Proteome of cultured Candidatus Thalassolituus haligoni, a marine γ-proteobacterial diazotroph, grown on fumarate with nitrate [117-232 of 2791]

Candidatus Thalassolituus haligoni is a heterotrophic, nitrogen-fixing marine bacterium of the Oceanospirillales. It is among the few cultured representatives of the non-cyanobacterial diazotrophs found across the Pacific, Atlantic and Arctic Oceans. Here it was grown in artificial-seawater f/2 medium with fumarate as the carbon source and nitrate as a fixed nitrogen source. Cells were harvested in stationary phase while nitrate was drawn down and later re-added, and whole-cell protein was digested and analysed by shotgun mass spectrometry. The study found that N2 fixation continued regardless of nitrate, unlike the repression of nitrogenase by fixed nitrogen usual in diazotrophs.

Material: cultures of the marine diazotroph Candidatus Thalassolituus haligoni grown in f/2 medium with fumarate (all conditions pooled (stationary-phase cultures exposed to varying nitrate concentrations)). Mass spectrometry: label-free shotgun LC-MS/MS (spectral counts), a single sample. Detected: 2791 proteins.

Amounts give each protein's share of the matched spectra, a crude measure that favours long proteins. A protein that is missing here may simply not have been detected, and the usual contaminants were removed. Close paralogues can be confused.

{"Id": "peg3356", "Protein": "LSU ribosomal protein L24p (L26e)", "Abundance (ppm)": 1400}
{"Id": "peg3921", "Protein": "Transcription accessory protein (S1 RNA-binding domain)", "Abundance (ppm)": 1400}
{"Id": "peg2164", "Protein": "Aspartyl-tRNA synthetase (EC 6.1.1.12) @ Aspartyl-tRNA(Asn) synthetase (EC 6.1.1.23)", "Abundance (ppm)": 1400}
{"Id": "peg2492", "Protein": "Phosphoribosylaminoimidazole-succinocarboxamide synthase (EC 6.3.2.6)", "Abundance (ppm)": 1400}
{"Id": "peg3319", "Protein": "Phosphoglycerate kinase (EC 2.7.2.3)", "Abundance (ppm)": 1400}
{"Id": "peg1922", "Protein": "Sulfite reductase", "Abundance (ppm)": 1400}
{"Id": "peg1309", "Protein": "Polyhydroxyalkanoic acid synthase", "Abundance (ppm)": 1400}
{"Id": "peg3198", "Protein": "2-isopropylmalate synthase (EC 2.3.3.13)", "Abundance (ppm)": 1400}
{"Id": "peg3284", "Protein": "RND efflux system, membrane fusion protein CmeA", "Abundance (ppm)": 1300}
{"Id": "peg1684", "Protein": "Probable type IV pilus assembly FimV-related transmembrane protein", "Abundance (ppm)": 1300}
{"Id": "peg3348", "Protein": "LSU ribosomal protein L15p (L27Ae)", "Abundance (ppm)": 1300}
{"Id": "peg1026", "Protein": "SSU ribosomal protein S16p", "Abundance (ppm)": 1300}
{"Id": "peg251", "Protein": "3'-to-5' exoribonuclease RNase R", "Abundance (ppm)": 1300}
{"Id": "peg1434", "Protein": "DNA topoisomerase I (EC 5.99.1.2)", "Abundance (ppm)": 1300}
{"Id": "peg74", "Protein": "Protein yceI precursor", "Abundance (ppm)": 1300}
{"Id": "peg2558", "Protein": "FIG00483566: hypothetical protein", "Abundance (ppm)": 1300}
{"Id": "peg1716", "Protein": "FKBP-type peptidyl-prolyl cis-trans isomerase FkpA precursor (EC 5.2.1.8)", "Abundance (ppm)": 1300}
{"Id": "peg1949", "Protein": "Acetoacetyl-CoA reductase (EC 1.1.1.36)", "Abundance (ppm)": 1300}
{"Id": "peg904", "Protein": "Superoxide dismutase", "Abundance (ppm)": 1300}
{"Id": "peg3753", "Protein": "Phosphate ABC transporter, periplasmic phosphate-binding protein PstS (TC 3.A.1.7.1)", "Abundance (ppm)": 1300}
{"Id": "peg3350", "Protein": "SSU ribosomal protein S5p (S2e)", "Abundance (ppm)": 1300}
{"Id": "peg2611", "Protein": "Ribonucleotide reductase of class Ia (aerobic), alpha subunit (EC 1.17.4.1)", "Abundance (ppm)": 1300}
{"Id": "peg2489", "Protein": "Sulfate adenylyltransferase subunit 2 (EC 2.7.7.4)", "Abundance (ppm)": 1300}
{"Id": "peg3865", "Protein": "Periplasmic thiol:disulfide interchange protein DsbA", "Abundance (ppm)": 1300}
{"Id": "peg3128", "Protein": "Methionyl-tRNA synthetase (EC 6.1.1.10)", "Abundance (ppm)": 1300}
{"Id": "peg397", "Protein": "S-adenosylmethionine synthetase (EC 2.5.1.6)", "Abundance (ppm)": 1300}
{"Id": "peg1871", "Protein": "ATP-dependent Clp protease ATP-binding subunit ClpA", "Abundance (ppm)": 1300}
{"Id": "peg3368", "Protein": "SSU ribosomal protein S10p (S20e)", "Abundance (ppm)": 1300}
{"Id": "peg2501", "Protein": "18K peptidoglycan-associated outer membrane lipoprotein", "Abundance (ppm)": 1300}
{"Id": "peg1754", "Protein": "NADPH-dependent glyceraldehyde-3-phosphate dehydrogenase (EC 1.2.1.13)", "Abundance (ppm)": 1300}
{"Id": "peg270", "Protein": "Pyruvate carboxylase subunit B (biotin-containing) (EC 6.4.1.1)", "Abundance (ppm)": 1200}
{"Id": "peg99", "Protein": "TPR domain protein, putative component of TonB system", "Abundance (ppm)": 1200}
{"Id": "peg93", "Protein": "Putative TolA protein", "Abundance (ppm)": 1200}
{"Id": "peg1444", "Protein": "Membrane alanine aminopeptidase N (EC 3.4.11.2)", "Abundance (ppm)": 1200}
{"Id": "peg2245", "Protein": "3-oxoacyl-[acyl-carrier protein] reductase (EC 1.1.1.100)", "Abundance (ppm)": 1200}
{"Id": "peg2819", "Protein": "hypothetical protein", "Abundance (ppm)": 1200}
{"Id": "peg307", "Protein": "Nucleoside ABC transporter, periplasmic nucleoside-binding protein", "Abundance (ppm)": 1200}
{"Id": "peg838", "Protein": "TRAP-type C4-dicarboxylate transport system, periplasmic component", "Abundance (ppm)": 1200}
{"Id": "peg3017", "Protein": "Merozoite surface protein 3 alpha", "Abundance (ppm)": 1200}
{"Id": "peg3361", "Protein": "SSU ribosomal protein S3p (S3e)", "Abundance (ppm)": 1200}
{"Id": "peg873", "Protein": "ABC transporter, ATP-binding protein", "Abundance (ppm)": 1200}
{"Id": "peg2902", "Protein": "Ribosomal large subunit pseudouridine synthase D (EC 4.2.1.70)", "Abundance (ppm)": 1200}
{"Id": "peg1670", "Protein": "Succinate dehydrogenase iron-sulfur protein (EC 1.3.99.1)", "Abundance (ppm)": 1200}
{"Id": "peg2149", "Protein": "Putative N-acetylgalactosaminyl-diphosphoundecaprenol glucuronosyltransferase", "Abundance (ppm)": 1200}
{"Id": "peg1757", "Protein": "Na(+)-translocating NADH-quinone reductase subunit C (EC 1.6.5.-)", "Abundance (ppm)": 1200}
{"Id": "peg2384", "Protein": "ABC transporter ATP-binding protein uup", "Abundance (ppm)": 1200}
{"Id": "peg209", "Protein": "Type IV pilus biogenesis protein PilQ", "Abundance (ppm)": 1200}
{"Id": "peg2882", "Protein": "Type IV pilin PilA", "Abundance (ppm)": 1200}
{"Id": "peg1019", "Protein": "Lipoate synthase", "Abundance (ppm)": 1200}
{"Id": "peg3243", "Protein": "Nitrogenase (molybdenum-iron) beta chain (EC 1.18.6.1)", "Abundance (ppm)": 1200}
{"Id": "peg3357", "Protein": "LSU ribosomal protein L14p (L23e)", "Abundance (ppm)": 1200}
{"Id": "peg144", "Protein": "Arginyl-tRNA synthetase (EC 6.1.1.19)", "Abundance (ppm)": 1200}
{"Id": "peg1261", "Protein": "2,3,4,5-tetrahydropyridine-2,6-dicarboxylate N-succinyltransferase (EC 2.3.1.117)", "Abundance (ppm)": 1200}
{"Id": "peg2899", "Protein": "Acetolactate synthase large subunit (EC 2.2.1.6)", "Abundance (ppm)": 1100}
{"Id": "peg2932", "Protein": "Nitrogen regulation protein NR(I)", "Abundance (ppm)": 1100}
{"Id": "peg2587", "Protein": "Hypothetical, distant similarity with heme-degrading oxygenase IsdG", "Abundance (ppm)": 1100}
{"Id": "peg3363", "Protein": "SSU ribosomal protein S19p (S15e)", "Abundance (ppm)": 1100}
{"Id": "peg1925", "Protein": "5-methyltetrahydrofolate--homocysteine methyltransferase (EC 2.1.1.13)", "Abundance (ppm)": 1100}
{"Id": "peg3370", "Protein": "Translation elongation factor G", "Abundance (ppm)": 1100}
{"Id": "peg257", "Protein": "Alkyl hydroperoxide reductase protein F (EC 1.6.4.-)", "Abundance (ppm)": 1100}
{"Id": "peg1585", "Protein": "Outer membrane receptor proteins, mostly Fe transport", "Abundance (ppm)": 1100}
{"Id": "peg656", "Protein": "Exoribonuclease II (EC 3.1.13.1)", "Abundance (ppm)": 1100}
{"Id": "peg3737", "Protein": "DNA-binding protein HU-beta", "Abundance (ppm)": 1100}
{"Id": "peg277", "Protein": "Signal recognition particle, subunit Ffh SRP54 (TC 3.A.5.1.1)", "Abundance (ppm)": 1100}
{"Id": "peg3175", "Protein": "Rod shape-determining protein MreB", "Abundance (ppm)": 1100}
{"Id": "peg785", "Protein": "Enolase (EC 4.2.1.11)", "Abundance (ppm)": 1100}
{"Id": "peg1592", "Protein": "Threonyl-tRNA synthetase (EC 6.1.1.3)", "Abundance (ppm)": 1100}
{"Id": "peg1687", "Protein": "Tryptophan synthase beta chain (EC 4.2.1.20)", "Abundance (ppm)": 1100}
{"Id": "peg2804", "Protein": "Chaperone protein DnaJ", "Abundance (ppm)": 1100}
{"Id": "peg1074", "Protein": "Argininosuccinate synthase (EC 6.3.4.5)", "Abundance (ppm)": 1100}
{"Id": "peg2799", "Protein": "Transcription elongation factor GreA", "Abundance (ppm)": 1100}
{"Id": "peg3994", "Protein": "Argininosuccinate lyase (EC 4.3.2.1)", "Abundance (ppm)": 1100}
{"Id": "peg2926", "Protein": "LSU ribosomal protein L21p", "Abundance (ppm)": 1100}
{"Id": "peg2883", "Protein": "Type IV fimbrial assembly, ATPase PilB", "Abundance (ppm)": 1100}
{"Id": "peg86", "Protein": "Type I secretion outer membrane protein, TolC precursor", "Abundance (ppm)": 1100}
{"Id": "peg3342", "Protein": "LSU ribosomal protein L17p", "Abundance (ppm)": 1100}
{"Id": "peg29", "Protein": "Glycyl-tRNA synthetase beta chain (EC 6.1.1.14)", "Abundance (ppm)": 1100}
{"Id": "peg202", "Protein": "D-3-phosphoglycerate dehydrogenase (EC 1.1.1.95)", "Abundance (ppm)": 1100}
{"Id": "peg2986", "Protein": "Protein containing domains DUF404, DUF407", "Abundance (ppm)": 1000}
{"Id": "peg1718", "Protein": "UTP--glucose-1-phosphate uridylyltransferase (EC 2.7.7.9)", "Abundance (ppm)": 1000}
{"Id": "peg865", "Protein": "6,7-dimethyl-8-ribityllumazine synthase (EC 2.5.1.78)", "Abundance (ppm)": 1000}
{"Id": "peg3087", "Protein": "RecA protein", "Abundance (ppm)": 1000}
{"Id": "peg3301", "Protein": "Transketolase (EC 2.2.1.1)", "Abundance (ppm)": 1000}
{"Id": "peg2866", "Protein": "Sulfate adenylyltransferase subunit 2 (EC 2.7.7.4)", "Abundance (ppm)": 1000}
{"Id": "peg3074", "Protein": "Transamidase GatB domain protein", "Abundance (ppm)": 1000}
{"Id": "peg2666", "Protein": "hypothetical protein", "Abundance (ppm)": 1000}
{"Id": "peg871", "Protein": "Serine hydroxymethyltransferase (EC 2.1.2.1)", "Abundance (ppm)": 1000}
{"Id": "peg2910", "Protein": "Type IV fimbrial biogenesis protein PilY1", "Abundance (ppm)": 1000}
{"Id": "peg1710", "Protein": "Cytosol aminopeptidase PepA (EC 3.4.11.1)", "Abundance (ppm)": 1000}
{"Id": "peg3346", "Protein": "SSU ribosomal protein S13p (S18e)", "Abundance (ppm)": 1000}
{"Id": "peg3777", "Protein": "Twitching motility protein PilT", "Abundance (ppm)": 1000}
{"Id": "peg1327", "Protein": "TonB system biopolymer transport component", "Abundance (ppm)": 1000}
{"Id": "peg2715", "Protein": "Cell division protein FtsZ (EC 3.4.24.-)", "Abundance (ppm)": 990}
{"Id": "peg2237", "Protein": "metalloprotease, insulinase family", "Abundance (ppm)": 980}
{"Id": "peg3144", "Protein": "SSU ribosomal protein S18p @ SSU ribosomal protein S18p, zinc-independent", "Abundance (ppm)": 980}
{"Id": "peg885", "Protein": "Serine protein kinase (prkA protein), P-loop containing", "Abundance (ppm)": 980}
{"Id": "peg428", "Protein": "TRAP-type C4-dicarboxylate transport system, periplasmic component", "Abundance (ppm)": 980}
{"Id": "peg940", "Protein": "Fructose-1,6-bisphosphatase, type I (EC 3.1.3.11)", "Abundance (ppm)": 970}
{"Id": "peg3254", "Protein": "Glycogen phosphorylase (EC 2.4.1.1)", "Abundance (ppm)": 960}
{"Id": "peg2634", "Protein": "Aspartate aminotransferase (EC 2.6.1.1)", "Abundance (ppm)": 950}
{"Id": "peg1916", "Protein": "Sensor histidine kinase/response regulator", "Abundance (ppm)": 950}
{"Id": "peg2547", "Protein": "Glutamate Aspartate periplasmic binding protein precursor GltI (TC 3.A.1.3.4)", "Abundance (ppm)": 950}
{"Id": "peg2630", "Protein": "Homoserine dehydrogenase (EC 1.1.1.3)", "Abundance (ppm)": 940}
{"Id": "peg1328", "Protein": "MotA/TolQ/ExbB proton channel family protein", "Abundance (ppm)": 940}
{"Id": "peg3083", "Protein": "Aspartokinase (EC 2.7.2.4)", "Abundance (ppm)": 940}
{"Id": "peg1767", "Protein": "Glutamyl-tRNA synthetase (EC 6.1.1.17) @ Glutamyl-tRNA(Gln) synthetase (EC 6.1.1.24)", "Abundance (ppm)": 930}
{"Id": "peg377", "Protein": "twitching motility protein PilH", "Abundance (ppm)": 930}
{"Id": "peg2949", "Protein": "Protein export cytoplasm chaperone protein (SecB, maintains protein to be exported in unfolded state)", "Abundance (ppm)": 930}
{"Id": "peg3188", "Protein": "Peptide chain release factor 3", "Abundance (ppm)": 930}
{"Id": "peg300", "Protein": "Type I restriction-modification system, DNA-methyltransferase subunit M (EC 2.1.1.72)", "Abundance (ppm)": 920}
{"Id": "peg1705", "Protein": "ATP-dependent RNA helicase RhlB", "Abundance (ppm)": 920}
{"Id": "peg4010", "Protein": "Chromosome (plasmid) partitioning protein ParB", "Abundance (ppm)": 920}
{"Id": "peg891", "Protein": "Survival protein SurA precursor (Peptidyl-prolyl cis-trans isomerase SurA) (EC 5.2.1.8)", "Abundance (ppm)": 920}
{"Id": "peg1403", "Protein": "Uridine monophosphate kinase (EC 2.7.4.22)", "Abundance (ppm)": 910}
{"Id": "peg1022", "Protein": "", "Abundance (ppm)": 910}
{"Id": "peg2271", "Protein": "Phosphoadenylyl-sulfate reductase [thioredoxin] (EC 1.8.4.8) / Adenylyl-sulfate reductase [thioredoxin] (EC 1.8.4.10)", "Abundance (ppm)": 910}